**Mms19 – MMS19 nucleotide excision repair protein in Rattus norvegicus [M0R6T4]**

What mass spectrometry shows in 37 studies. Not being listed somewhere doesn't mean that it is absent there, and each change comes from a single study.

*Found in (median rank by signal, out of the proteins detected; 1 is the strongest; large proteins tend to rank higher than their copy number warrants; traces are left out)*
• submandibular gland; no. 1000 of 4700 (1 study)
• frontal cortex; no. 1400 of 6700 (1 study)
• INS-1E cells; no. 1800 of 10000 (1 study)
• astrocytes; no. 1300 of 3700 (1 study)
• Sertoli cells; no. 1600 of 4400 (1 study)
• cardiac fibroblasts; no. 1200 of 2800 (1 study)
• cardiomyocytes; no. 1300 of 3000 (1 study)
• spermatocytes; no. 1700 of 4300 (1 study)
• primitive heart tube; no. 2400 of 7100 (1 study)
• spermatids; no. 1800 of 4200 (1 study)
• hippocampus; no. 2500 of 8000 (3 studies, 1900 to 4100)
• right atrium; no. 2200 of 5700 (1 study)
• left atrium; no. 2200 of 5600 (1 study)
• left ventricle; no. 2200 of 5400 (1 study)
• RCS cells; no. 1800 of 3400 (1 study)
• NR8383 cells; no. 2400 of 6000 (1 study)
• testis; no. 2300 of 5600 (1 study)
• heart primordium; no. 2600 of 7200 (1 study)
• cortical neurons; no. 2100 of 4700 (1 study)
• INS-1 cells; no. 2200 of 5000 (1 study)
• brain; no. 2500 of 6100 (2 studies)
• trigeminal ganglion; no. 2300 of 4800 (1 study)
• lung; no. 2800 of 7600 (2 studies, 2600 to 3100)
• right ventricle; no. 2400 of 5300 (1 study)
• kidney; no. 2900 of 7300 (3 studies, 2400 to 4800)
• heart left ventricle; no. 2200 of 3600 (2 studies, 2100 to 2400)
• cultured neuronal cells; no. 3000 of 6300 (1 study)
• spinal cord; no. 3100 of 6700 (2 studies, 2200 to 4100)
• neurointermediate lobe of pituitary; no. 3200 of 6800 (1 study)
• prostate; no. 2400 of 3900 (1 study)
• liver; no. 2700 of 4100 (1 study)
• heart; no. 2900 of 4600 (5 studies, 2400 to 3500)
• medial prefrontal cortex; no. 3100 of 4500 (1 study)

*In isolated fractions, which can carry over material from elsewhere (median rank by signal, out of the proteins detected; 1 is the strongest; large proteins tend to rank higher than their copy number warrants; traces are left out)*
• INS-1E cells, cytoplasm; no. 960 of 6800 (1 study)
• frontal cortex, synaptosomes; no. 1500 of 6700 (1 study)

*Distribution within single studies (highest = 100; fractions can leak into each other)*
• fractions of INS-1E cells: cytoplasm 100, whole 40, membranes 5, nucleus 4

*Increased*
• frontal cortex of 40-week-old rats; spontaneously hypertensive vs Wistar Kyoto rats, both 40 weeks old: 1.5x (n=4)
• membrane-enriched fraction of rat L6 myoblast cell line differentiated into myotubes; 7-day myotubes vs undifferentiated myoblasts: 1.4x (n=3)

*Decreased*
• angiotumoroids of primary rat breast tumor cells co-cultured with adipose-derived microvascular fragments in low-attachment culture vs spheroids of rat adipose-derived microvascular fragments grown in low-attachment culture; angiotumoroid (tumor cells plus microvascular fragments) vs microvascular fragment spheroid: 1.5x (n=4)

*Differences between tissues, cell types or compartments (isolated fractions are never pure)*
• Rattus norvegicus INS-1E cells; cytoplasm vs total lysate: 1.9x higher (n=3)
• Rattus norvegicus INS-1E cells; membrane fraction vs total lysate: 10x lower (n=3)
• Rattus norvegicus INS-1E cells; nucleus vs total lysate: 9.6x lower (n=3)